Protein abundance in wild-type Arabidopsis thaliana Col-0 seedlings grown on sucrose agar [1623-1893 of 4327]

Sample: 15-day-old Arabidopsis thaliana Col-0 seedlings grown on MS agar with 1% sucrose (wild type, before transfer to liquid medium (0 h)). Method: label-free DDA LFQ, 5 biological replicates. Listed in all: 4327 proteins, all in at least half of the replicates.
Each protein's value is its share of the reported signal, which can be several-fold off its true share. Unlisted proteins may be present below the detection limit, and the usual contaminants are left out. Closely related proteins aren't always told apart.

1623. At1g64710 (Alcohol dehydrogenase-like 4) [Q8VZ49] | 51 ppm
1624. RABB1C (Ras-related protein RABB1c) [P92963] | 51 ppm
1625. At5g48960 (HAD-superfamily hydrolase, subfamily IG, 5'-nucleotidase) [AT5G48960] | 51 ppm
1626. At1g41830 (AT1G41830 protein) [AT1G41830] | 51 ppm
1627. MSI4 (WD-40 repeat-containing protein MSI4) [O22607] | 51 ppm
1628. FKBP18 (Peptidyl-prolyl cis-trans isomerase FKBP18, chloroplastic) [Q9LM71] | 51 ppm
1629. AT4G22010 | 51 ppm
1630. SUR1 (S-alkyl-thiohydroximate lyase SUR1) [Q9SIV0] | 51 ppm
1631. HCAR (7-hydroxymethyl chlorophyll a reductase, chloroplastic) [Q8GS60] | 51 ppm
1632. GRXS15 (Monothiol glutaredoxin-S15, mitochondrial) [Q8LBK6] | 51 ppm
1633. CLO/GFL (110 kDa U5 small nuclear ribonucleoprotein component CLO) [Q9LNC5] | 51 ppm
1634. HMGS (Hydroxymethylglutaryl-CoA synthase) [P54873] | 51 ppm
1635. FRO1 (NADH dehydrogenase [ubiquinone] iron-sulfur protein 4, mitochondrial) [Q9FJW4] | 51 ppm
1636. BSL1 (Serine/threonine-protein phosphatase BSL1) [Q8L7U5] | 51 ppm
1637. TUBB7 (Tubulin beta-7 chain) [P29515] | 51 ppm
1638. At3g12080 (Uncharacterized protein At3g12080) [AT3G12080] | 51 ppm
1639. At4g33500 (Probable protein phosphatase 2C 62) [Q93V88] | 51 ppm
1640. TATB (Sec-independent protein translocase protein TATB, chloroplastic) [Q9XH75] | 51 ppm
1641. OST1B (Dolichyl-diphosphooligosaccharide--protein glycosyltransferase subunit 1B) [Q9ZUA0] | 51 ppm
1642. PNSL4 (Photosynthetic NDH subunit of lumenal location 4, chloroplastic) [Q9SCY3] | 50 ppm
1643. AT5G43960 | 50 ppm
1644. At1g52670 ((thale cress) hypothetical protein) [AT1G52670] | 50 ppm
1645. IPP2 (Isopentenyl-diphosphate Delta-isomerase II, chloroplastic) [Q42553] | 50 ppm
1646. At1g50380 (Prolyl endopeptidase) [AT1G50380] | 50 ppm
1647. INVE (Alkaline/neutral invertase E, chloroplastic) [Q9FK88] | 50 ppm
1648. HO1 (Heme oxygenase 1, chloroplastic) [O48782] | 50 ppm
1649. At1g18270 (Ketose-bisphosphate aldolase class-II family protein) [AT1G18270] | 50 ppm
1650. NBP35 (Cytosolic Fe-S cluster assembly factor NBP35) [Q8H1Q2] | 50 ppm
1651. At2g17695 (UPF0548 protein At2g17695) [Q8GXB1] | 50 ppm
1652. ISE2 (DExH-box ATP-dependent RNA helicase DExH15 chloroplastic) [B9DFG3] | 50 ppm
1653. GPA1 (Guanine nucleotide-binding protein alpha-1 subunit) [P18064] | 50 ppm, found in 3 of 5
1654. PAE1 (Proteasome subunit alpha type-5-A) [O81149] | 50 ppm
1655. AT5G14030 | 50 ppm
1656. LYSA2 (Diaminopimelate decarboxylase 2, chloroplastic) [Q94A94] | 50 ppm
1657. ABCF1 (ABC transporter F family member 1) [Q9FJH6] | 50 ppm
1658. At1g62020 (Coatomer subunit alpha-1) [Q94A40] | 50 ppm
1659. IF3-2 (Translation initiation factor IF3-2, chloroplastic) [O82234] | 50 ppm
1660. BGAL8 (Beta-galactosidase 8) [Q9SCV4] | 50 ppm
1661. PTAC6 (PLASTID TRANSCRIPTIONALLY ACTIVE protein 6, chloroplastic) [Q9XI19] | 50 ppm
1662. COX5B-1 (Cytochrome c oxidase subunit 5b-1, mitochondrial) [Q9LW15] | 50 ppm
1663. CYP97C1 (Carotene epsilon-monooxygenase, chloroplastic) [Q6TBX7] | 49 ppm
1664. At5g08300 (Succinate--CoA ligase [ADP-forming] subunit alpha-1, mitochondrial) [P68209] | 49 ppm
1665. FSD3 (Superoxide dismutase [Fe] 3, chloroplastic) [Q9FMX0] | 49 ppm
1666. NAD9 (NADH dehydrogenase [ubiquinone] iron-sulfur protein 3) [Q95748] | 49 ppm
1667. AT5G08060 | 49 ppm
1668. PGL3 (6-phosphogluconolactonase 3, chloroplastic) [Q84WW2] | 49 ppm
1669. AT3G23570 | 49 ppm
1670. At1g54220 (Dihydrolipoyllysine-residue acetyltransferase component 3 of pyruvate dehydrogenase complex, mitochondrial) [Q5M729] | 49 ppm
1671. HIR3 (Hypersensitive-induced response protein 3) [Q9SRH6] | 49 ppm
1672. At2g36835 ((thale cress) hypothetical protein) [AT2G36835] | 49 ppm
1673. At5g19140 ((thale cress) hypothetical protein) [AT5G19140] | 49 ppm
1674. RD21B (Probable cysteine protease RD21B) [Q9FMH8] | 49 ppm
1675. ACX4 (Acyl-coenzyme A oxidase 4, peroxisomal) [Q96329] | 49 ppm
1676. PROC1 (Pyrroline-5-carboxylate reductase) [P54904] | 49 ppm
1677. At1g80030 (AT1G80030 protein) [AT1G80030] | 49 ppm
1678. CALS3 (Callose synthase 3) [Q9LXT9] | 49 ppm
1679. AATP1 (ADP,ATP carrier protein 1, chloroplastic) [Q39002] | 49 ppm
1680. ARGAH2 (Arginase 2, chloroplastic/mitochondrial) [Q9ZPF5] | 49 ppm
1681. At1g21440 (At1g21440) [AT1G21440] | 49 ppm
1682. PLC2 (Phosphoinositide phospholipase C 2) [Q39033] | 48 ppm
1683. ENODL14 (Early nodulin-like protein 14) [Q9SK27] | 48 ppm
1684. LOG8 (Cytokinin riboside 5'-monophosphate phosphoribohydrolase LOG8) [Q84MC2] | 48 ppm
1685. At3g56130 (Lipoyl-binding domain-containing protein) [AT3G56130] | 48 ppm
1686. UGT88A1 (UDP-glycosyltransferase 88A1) [Q9LK73] | 48 ppm
1687. At1g33600 (Leucine-rich repeat (LRR) family protein) [AT1G33600] | 48 ppm
1688. At2g37500 (Arginine biosynthesis bifunctional protein ArgJ, chloroplastic) [Q9ZUR7] | 48 ppm
1689. At5g17000 (2-alkenal reductase [NAD(P)(+)]) [AT5G17000] | 48 ppm
1690. AT1G20220 | 48 ppm
1691. At2g36145 (Expressed protein) [AT2G36145] | 48 ppm
1692. At3g09580 ((thale cress) hypothetical protein) [AT3G09580] | 48 ppm
1693. DEK4 (DEK domain-containing chromatin-associated protein 4) [F4K4Y5] | 48 ppm
1694. GGR (Heterodimeric geranylgeranyl pyrophosphate synthase small subunit, chloroplastic) [Q39108] | 48 ppm
1695. AARE (Acylamino-acid-releasing enzyme) [Q84LM4] | 48 ppm
1696. DPE1 (4-alpha-glucanotransferase DPE1, chloroplastic/amyloplastic) [Q9LV91] | 48 ppm
1697. TOM2AH2 (Tetraspanin-18) [Q93XY5] | 48 ppm
1698. SCPL24 (Serine carboxypeptidase 24) [Q9M099] | 48 ppm
1699. EXPA1 (Expansin-A1) [Q9C554] | 48 ppm
1700. At1g77060 (Carboxyvinyl-carboxyphosphonate phosphorylmutase, chloroplastic) [O49290] | 48 ppm
1701. RPL34A (Large ribosomal subunit protein eL34z) [Q42351] | 47 ppm
1702. At2g18110 (Elongation factor 1-delta 2) [Q9SI20] | 47 ppm
1703. UBP6 (Ubiquitin carboxyl-terminal hydrolase 6) [Q949Y0] | 47 ppm
1704. At4g13360 (3-hydroxyisobutyryl-CoA hydrolase-like protein 3, mitochondrial) [Q9T0K7] | 47 ppm
1705. At4g08520 (Coatomer subunit zeta-3) [Q8H1F4] | 47 ppm
1706. SEC24A (Protein transport protein SEC24 A) [Q9SFU0] | 47 ppm
1707. PIP1-5 (Probable aquaporin PIP1-5) [Q8LAA6] | 47 ppm
1708. IDH1 (Isocitrate dehydrogenase [NAD] regulatory subunit 1, mitochondrial) [Q8LFC0] | 47 ppm
1709. KAT5 (3-ketoacyl-CoA thiolase 5, peroxisomal) [Q570C8] | 47 ppm
1710. At2g28050 (Pentatricopeptide repeat-containing protein At2g28050) [Q9ZUU7] | 47 ppm
1711. ACBP4 (Acyl-CoA-binding domain-containing protein 4) [Q9MA55] | 47 ppm
1712. SSL9 (Protein STRICTOSIDINE SYNTHASE-LIKE 9) [Q9M1J6] | 47 ppm
1713. ABCF3 (ABC transporter F family member 3) [Q8H0V6] | 47 ppm
1714. At1g53120 (RNA-binding S4 domain-containing protein) [AT1G53120] | 47 ppm
1715. UCRY (Cytochrome b-c1 complex subunit 10, mitochondrial) [Q94K78] | 47 ppm
1716. IQD32 (Protein IQ-DOMAIN 32) [Q9FXI5] | 47 ppm
1717. At1g23180 (ARM repeat superfamily protein) [AT1G23180] | 47 ppm
1718. GRXC4 (Glutaredoxin-C4) [Q8LFQ6] | 47 ppm
1719. OEP64 (Outer envelope protein 64, chloroplastic) [Q9LVH5] | 47 ppm
1720. AATP2 (ADP,ATP carrier protein 2, chloroplastic) [P92935] | 47 ppm
1721. GLDH (L-galactono-1,4-lactone dehydrogenase, mitochondrial) [Q9SU56] | 47 ppm
1722. GSDA (Guanosine deaminase) [Q94BU8] | 47 ppm
1723. UGT74C1 (UDP-glycosyltransferase 74C1) [Q9SKC1] | 46 ppm
1724. PAPP5 (Serine/threonine-protein phosphatase 5) [Q84XU2] | 46 ppm
1725. At5g03900 (Uncharacterized protein At5g03900, chloroplastic) [Q8GW20] | 46 ppm
1726. At5g51010 (Rubredoxin-like superfamily protein) [AT5G51010] | 46 ppm
1727. LAP2 (Leucine aminopeptidase 2, chloroplastic) [Q944P7] | 46 ppm
1728. At2g33845 (Expressed protein) [AT2G33845] | 46 ppm
1729. CAND1 (Cullin-associated NEDD8-dissociated protein 1) [Q8L5Y6] | 46 ppm
1730. At5g16010 (3-oxo-5-alpha-steroid 4-dehydrogenase family protein) [AT5G16010] | 46 ppm
1731. RPL35AC/RPL35AD/RPL35AA (Large ribosomal subunit protein eL33y) [Q9C912] | 46 ppm
1732. TFCA (Tubulin-folding cofactor A) [O04350] | 46 ppm
1733. NTR2 (Thioredoxin reductase 2) [Q39242] | 46 ppm
1734. PGDH2 (D-3-phosphoglycerate dehydrogenase 2, chloroplastic) [O04130] | 46 ppm
1735. GLY3 (Persulfide dioxygenase ETHE1 homolog, mitochondrial) [Q9C8L4] | 46 ppm
1736. At3g02880 (Probable inactive receptor kinase At3g02880) [Q9M8T0] | 46 ppm
1737. CYTC-1 (Cytochrome c-1) [O23138] | 46 ppm
1738. FLN1 (Fructokinase-like 1, chloroplastic) [Q9M394] | 46 ppm
1739. At2g35010 (Thioredoxin O1, mitochondrial) [O64764] | 46 ppm
1740. SKL1 (Probable inactive shikimate kinase like 1, chloroplastic) [Q9LW20] | 46 ppm
1741. At2g31390 (Probable fructokinase-1) [Q9SID0] | 46 ppm
1742. DRP2A (Dynamin-2A) [Q9SE83] | 46 ppm
1743. At1g78915 (At1g78915) [AT1G78915] | 46 ppm
1744. AT5G62720 | 46 ppm
1745. At5g42850 (Thioredoxin-like protein Clot) [Q9FMN4] | 46 ppm
1746. ANN4 (Annexin D4) [Q9ZVJ6] | 45 ppm
1747. SG1 (protein SLOW GREEN 1, chloroplastic) [Q9LS48] | 45 ppm
1748. LA1 (La protein 1) [Q93ZV7] | 45 ppm
1749. PIP (Proline iminopeptidase) [P93732] | 45 ppm
1750. DRP1E (Phragmoplastin DRP1E) [Q9FNX5] | 45 ppm
1751. GRXS14 (Monothiol glutaredoxin-S14, chloroplastic) [Q84Y95] | 45 ppm
1752. TIC20-II (Protein TIC 20-II, chloroplastic) [O82251] | 45 ppm
1753. PAE2 (Proteasome subunit alpha type-5-B) [Q42134] | 45 ppm
1754. At5g61510 (Probable quinone oxidoreductase) [AT5G61510] | 45 ppm
1755. AT3G61820 | 45 ppm
1756. NAP1;3 (Nucleosome assembly protein 1;3) [Q94K07] | 45 ppm
1757. At4g29670 (Thioredoxin-like 2-2, chloroplastic) [Q8LCT3] | 45 ppm
1758. At5g22880 (Histone H2B.10) [Q9FFC0] | 45 ppm
1759. At5g04830 ((thale cress) hypothetical protein) [AT5G04830] | 45 ppm
1760. RPS17B (Small ribosomal subunit protein eS17y) [Q9SJ36] | 45 ppm
1761. At5g38830 (Cysteine--tRNA ligase 2, cytoplasmic) [B3LFA4] | 45 ppm
1762. AK1 (Aspartokinase 1, chloroplastic) [Q9LYU8] | 45 ppm
1763. At1g18060 (Uncharacterized protein) [AT1G18060] | 45 ppm
1764. CITRX (Thioredoxin-like protein CITRX, chloroplastic) [Q9M7X9] | 45 ppm
1765. At3g12345 ((thale cress) hypothetical protein) [AT3G12345] | 45 ppm
1766. SUS1 (Sucrose synthase 1) [P49040] | 44 ppm
1767. PER31 (Peroxidase 31) [Q9LHA7] | 44 ppm
1768. THIC (Phosphomethylpyrimidine synthase, chloroplastic) [O82392] | 44 ppm
1769. HEXO1 (Beta-hexosaminidase 1) [A7WM73] | 44 ppm
1770. At4g27585 (Band 7 domain-containing protein) [AT4G27585] | 44 ppm
1771. RAD23C (Ubiquitin receptor RAD23c) [Q84L31] | 44 ppm
1772. At3g03980 (NADPH-dependent aldehyde reductase-like protein, chloroplastic) [Q9SQR4] | 44 ppm
1773. At4g26870 (Aspartate--tRNA ligase 1, cytoplasmic) [Q8H104] | 44 ppm
1774. At1g60420 (Probable nucleoredoxin 1) [O80763] | 44 ppm
1775. UBP12 (Ubiquitin C-terminal hydrolase 12) [Q9FPT1] | 44 ppm
1776. UCRQ-2/UCRQ-1 (Cytochrome b-c1 complex subunit 8-2, mitochondrial) [Q9FLB7] | 44 ppm
1777. At5g66470 (GTPase ERA-like, chloroplastic) [Q8VZ74] | 44 ppm
1778. AXS2 (UDP-D-apiose/UDP-D-xylose synthase 2) [Q9SGE0] | 44 ppm
1779. RH11 (DEAD-box ATP-dependent RNA helicase 11) [Q8LA13] | 44 ppm
1780. At3g18860 (Transducin family protein / WD-40 repeat family protein) [AT3G18860] | 44 ppm
1781. BIP2 (Heat shock 70 kDa protein BIP2) [Q39043] | 44 ppm
1782. DRP1C (Phragmoplastin DRP1C) [Q8LF21] | 44 ppm
1783. RH26 (DEAD-box ATP-dependent RNA helicase 26) [Q9FNM7] | 44 ppm
1784. PPOX2 (Protoporphyrinogen oxidase 2, chloroplastic/mitochondrial) [Q8S9J1] | 44 ppm
1785. At5g58090 (Glucan endo-1,3-beta-glucosidase 6) [Q93Z08] | 44 ppm
1786. HSP70-4 (Heat shock 70 kDa protein 4) [Q9LHA8] | 44 ppm
1787. At5g59870 (Probable histone H2A.7) [Q9FJE8] | 44 ppm
1788. PEX14 (Peroxisomal membrane protein PEX14) [Q9FXT6] | 44 ppm
1789. VTC4 (Inositol-phosphate phosphatase) [Q9M8S8] | 44 ppm
1790. ACLA-1 (ATP-citrate synthase alpha chain protein 1) [Q9SGY2] | 44 ppm
1791. At1g60000 (AT1G60000 protein) [AT1G60000] | 44 ppm
1792. CYP28 (Peptidyl-prolyl cis-trans isomerase CYP28, chloroplastic) [O65220] | 44 ppm
1793. RPP1A (Large ribosomal subunit protein P1w) [Q8LCW9] | 43 ppm
1794. At5g53140 (Probable protein phosphatase 2C 76) [Q94AT1] | 43 ppm
1795. AGAL3 (Alpha-galactosidase 3) [Q8VXZ7] | 43 ppm
1796. CBSCBSPB3 (CBS domain-containing protein CBSCBSPB3) [Q9LF97] | 43 ppm
1797. ASD1 (Alpha-L-arabinofuranosidase 1) [Q9SG80] | 43 ppm
1798. CRR6 (Protein CHLORORESPIRATORY REDUCTION 6, chloroplastic) [O82258] | 43 ppm
1799. MSBP1 (Membrane steroid-binding protein 1) [Q9XFM6] | 43 ppm
1800. NIFS1 (Cysteine desulfurase, mitochondrial) [O49543] | 43 ppm
1801. GSTU27 (Glutathione S-transferase U27) [Q9LZG7] | 43 ppm
1802. PAA2 (Proteasome subunit alpha type-6-B) [O81147] | 43 ppm
1803. PDIL1-6 (Protein disulfide isomerase-like 1-6) [Q66GQ3] | 43 ppm
1804. TUBB6 (Tubulin beta-6 chain) [P29514] | 43 ppm
1805. IPP1 (Isopentenyl-diphosphate Delta-isomerase I, chloroplastic) [Q38929] | 43 ppm
1806. At4g28706 (PfkB-like carbohydrate kinase family protein) [AT4G28706] | 43 ppm
1807. RPL13AD (Large ribosomal subunit protein uL13w) [Q9FKC0] | 43 ppm
1808. SOT16 (Cytosolic sulfotransferase 16) [Q9C9D0] | 43 ppm
1809. At4g01883 (Coenzyme Q-binding protein COQ10 START domain-containing protein) [AT4G01883] | 43 ppm
1810. GRF5 (14-3-3-like protein GF14 upsilon) [P42645] | 43 ppm
1811. AT3G07720 | 42 ppm
1812. HSP90-1 (Heat shock protein 90-1) [P27323] | 42 ppm
1813. JAL33 (Jacalin-related lectin 33) [O04311] | 42 ppm
1814. PURA1 (Transcription factor Pur-alpha 1) [Q9SKZ1] | 42 ppm
1815. KEA2 (K(+) efflux antiporter 2, chloroplastic) [O65272] | 42 ppm
1816. UBC9/UBC10/UBC8/… (SUMO-conjugating enzyme UBC9) [P35132] | 42 ppm
1817. At4g39280 (Phenylalanine--tRNA ligase alpha subunit, cytoplasmic) [Q9T034] | 42 ppm
1818. RPL12B (Large ribosomal subunit protein uL11y) [Q9LFH5] | 42 ppm
1819. At2g17340 (Damage-control phosphatase At2g17340) [Q949P3] | 42 ppm
1820. At1g31160 (HINT 2) [AT1G31160] | 42 ppm
1821. At5g35970 (AT5G35970 protein) [AT5G35970] | 42 ppm
1822. CPN60B3 (Chaperonin 60 subunit beta 3, chloroplastic) [C0Z361] | 42 ppm
1823. At5g58490 (NAD-dependent epimerase/dehydratase domain-containing protein) [AT5G58490] | 42 ppm
1824. FDC1 (Ferredoxin C 1, chloroplastic) [O23344] | 42 ppm
1825. At4g12830 (AT4g12830/T20K18_180) [AT4G12830] | 42 ppm
1826. PER33 (Peroxidase 33) [P24101] | 41 ppm, found in 3 of 5
1827. MUR1 (GDP-mannose 4,6 dehydratase 2) [P93031] | 41 ppm
1828. SYP121 (Syntaxin-121) [Q9ZSD4] | 41 ppm
1829. 4CL1 (4-coumarate--CoA ligase 1) [Q42524] | 41 ppm
1830. At2g05830 (Methylthioribose-1-phosphate isomerase) [Q9ZUG4] | 41 ppm
1831. At4g28740 (LOW PSII ACCUMULATION-like protein) [AT4G28740] | 41 ppm
1832. At4g30310 (FGGY carbohydrate kinase domain-containing protein) [AT4G30310] | 41 ppm
1833. CYC1-1 (Cytochrome c1 1, heme protein, mitochondrial) [Q9LK29] | 41 ppm
1834. FKBP20-2 (Peptidyl-prolyl cis-trans isomerase FKBP20-2, chloroplastic) [Q0WRJ7] | 41 ppm
1835. MORF8 (Multiple organellar RNA editing factor 8, chloroplastic/mitochondrial) [Q9LKA5] | 41 ppm
1836. At1g35420 (Carboxymethylenebutenolidase homolog) [AT1G35420] | 41 ppm
1837. UGT78D2 (Flavonol 3-O-glucosyltransferase) [Q9LFJ8] | 41 ppm
1838. UROS (Uroporphyrinogen-III synthase, chloroplastic) [O48721] | 41 ppm
1839. GSTU13 (Glutathione S-transferase U13) [Q9FUS6] | 41 ppm
1840. At1g31730 (AP-4 complex subunit epsilon) [Q8L7A9] | 41 ppm
1841. AIG2LB (AIG2-like protein B) [Q9FIX1] | 41 ppm
1842. 4CLL7 (4-coumarate--CoA ligase-like 7) [Q9M0X9] | 41 ppm
1843. RPS10C (Small ribosomal subunit protein eS10x) [Q9LTF2] | 40 ppm
1844. RPN9B (26S proteasome non-ATPase regulatory subunit 13 homolog B) [Q8GYA6] | 40 ppm
1845. RH37 (DEAD-box ATP-dependent RNA helicase 37) [Q84W89] | 40 ppm
1846. ECT2 (YTH domain-containing protein ECT2) [Q9LJE5] | 40 ppm
1847. AT5G42070 | 40 ppm
1848. EIF4B3 (Eukaryotic translation initiation factor 4B3) [Q9SZP8] | 40 ppm
1849. At5g64270 (Nuclear protein-like) [AT5G64270] | 40 ppm
1850. RPS27D (Small ribosomal subunit protein eS27w) [Q8L953] | 40 ppm, found in 4 of 5
1851. SUMO2 (Small ubiquitin-related modifier 2) [Q9FLP6] | 40 ppm
1852. LPA2 (Protein LPA2) [F4KDA6] | 40 ppm
1853. AT3G04260 | 40 ppm
1854. TIC100 (Protein TIC 100) [Q8LPR8] | 40 ppm
1855. IGMT4/IGMT3/IGMT2 (Indole glucosinolate O-methyltransferase 4) [Q9LPU8] | 40 ppm
1856. FAD7 (sn-2 acyl-lipid omega-3 desaturase (ferredoxin), chloroplastic) [P46310] | 40 ppm
1857. At4g01037 (Protein WHAT'S THIS FACTOR 1 homolog, chloroplastic) [A0MFS5] | 40 ppm
1858. At3g57940 (RNA cytidine acetyltransferase 2) [Q9M2Q4] | 40 ppm
1859. STR16 (Thiosulfate sulfurtransferase 16, chloroplastic) [Q39129] | 40 ppm
1860. HOZ (Non-canonical heme oxygenase HOZ, chloroplastic) [Q8LDU1] | 40 ppm
1861. At1g44835 (YbaK/aminoacyl-tRNA synthetase-associated domain-containing protein) [AT1G44835] | 40 ppm
1862. CYC1-2 (Cytochrome c1 2, heme protein, mitochondrial) [Q9FKS5] | 40 ppm
1863. OVA9 (Glutamine--tRNA ligase, cytoplasmic) [Q8W4F3] | 40 ppm
1864. PDS5A (Sister chromatid cohesion protein PDS5 homolog A) [B6EUB3] | 40 ppm
1865. RPL13D (Large ribosomal subunit protein eL13x) [Q9FF90] | 40 ppm
1866. DJ1F (DJ-1 protein homolog F) [Q9M1G8] | 39 ppm
1867. OST1A (Dolichyl-diphosphooligosaccharide--protein glycosyltransferase subunit 1A) [Q9SFX3] | 39 ppm
1868. AT4G38810 | 39 ppm
1869. PDC2 (Pyruvate decarboxylase 2) [Q9FFT4] | 39 ppm
1870. APT3 (Adenine phosphoribosyltransferase 3) [Q9SUW2] | 39 ppm
1871. PAD1 (Proteasome subunit alpha type-7-A) [P30186] | 39 ppm
1872. ACT3 (Actin-1) [AT3G53750] | 39 ppm
1873. PRP19B (Pre-mRNA-processing factor 19 homolog 2) [O22785] | 39 ppm
1874. PTP1 (Protein-tyrosine-phosphatase PTP1) [O82656] | 39 ppm
1875. PTAC12 (Protein PLASTID TRANSCRIPTIONALLY ACTIVE 12, chloroplastic) [F4IHY7] | 39 ppm
1876. DCP5 (Protein decapping 5) [Q9C658] | 39 ppm
1877. HIT4 (Protein HEAT INTOLERANT 4) [A2RVJ8] | 39 ppm
1878. PSL5 (Probable glucan 1,3-alpha-glucosidase) [Q9FN05] | 39 ppm
1879. PBD2 (Proteasome subunit beta type-2-B) [O24633] | 39 ppm
1880. FIP1 (GEM-like protein 1) [Q9SE96] | 39 ppm
1881. CPK21 (Calcium-dependent protein kinase 21) [Q9ZSA2] | 39 ppm
1882. JAL22 (Jacalin-related lectin 22) [O80950] | 39 ppm
1883. SOT18 (Cytosolic sulfotransferase 18) [Q9C9C9] | 39 ppm
1884. AT1G04530 | 39 ppm
1885. RPH1 (Protein RESISTANCE TO PHYTOPHTHORA 1, chloroplastic) [Q9ZU82] | 39 ppm
1886. CRWN1 (Protein CROWDED NUCLEI 1) [F4HRT5] | 39 ppm
1887. At2g47710 (Adenine nucleotide alpha hydrolases-like superfamily protein) [AT2G47710] | 39 ppm
1888. At2g33220/MEE4 (NADH dehydrogenase [ubiquinone] 1 alpha subcomplex subunit 13-B) [O49313] | 39 ppm
1889. SAR1B (Small COPII coat GTPase SAR1B) [Q01474] | 39 ppm
1890. CAS1 (Cycloartenol synthase) [P38605] | 39 ppm
1891. AT4G16450 | 39 ppm
1892. At4g26910 (Dihydrolipoyllysine-residue succinyltransferase component of 2-oxoglutarate dehydrogenase complex 2, mitochondrial) [Q8H107] | 38 ppm
1893. RH8 (DEAD-box ATP-dependent RNA helicase 8) [Q8RXK6] | 38 ppm